**Gallus gallus CDK2AP1 – Cyclin dependent kinase 2 associated protein 1 [A0A1D5PKZ7]**

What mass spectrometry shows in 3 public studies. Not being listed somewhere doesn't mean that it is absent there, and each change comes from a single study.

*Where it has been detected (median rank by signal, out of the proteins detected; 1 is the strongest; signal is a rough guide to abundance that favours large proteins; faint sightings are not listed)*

midbrain	#2500 of 5800 (1 study)
brain	#4400 of 6300 (1 study)

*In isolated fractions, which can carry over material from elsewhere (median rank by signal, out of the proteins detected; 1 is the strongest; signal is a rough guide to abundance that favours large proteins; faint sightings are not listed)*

DT40 cells, chromatin	#1400 of 5700 (1 study)